## Sun2 (Protein unc-84-like B) in Cricetulus griseus [G3I2J5]

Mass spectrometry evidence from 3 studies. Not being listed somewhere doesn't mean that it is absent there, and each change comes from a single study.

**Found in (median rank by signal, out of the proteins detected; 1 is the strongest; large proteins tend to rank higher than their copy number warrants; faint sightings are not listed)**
- CHO-K1GS cells; no. 290 of 4700 (1 study)
- CHO-K1 cells; no. 760 of 4400 (3 studies, 580 to 780)

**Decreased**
- stationary phase (168 h) vs exponential growth phase (96 h), in non-antibody-producing CHO-K1GS cells grown in shake-flask culture: 4.4-fold (n=4)